# Trim41 (Tripartite motif-containing 41) in Rattus norvegicus

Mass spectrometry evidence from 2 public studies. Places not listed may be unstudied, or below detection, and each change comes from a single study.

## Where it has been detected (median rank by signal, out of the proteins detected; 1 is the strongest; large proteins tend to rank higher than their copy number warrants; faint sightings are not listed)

primitive heart tube — no. 4600 of 7100 (1 study)

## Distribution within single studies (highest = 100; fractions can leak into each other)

fractions of INS-1E cells: nucleus 100, whole 13, membranes 10, cytoplasm 10

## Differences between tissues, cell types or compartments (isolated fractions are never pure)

nucleus vs total lysate — Rattus norvegicus INS-1E cells — 7.4x higher (n=3)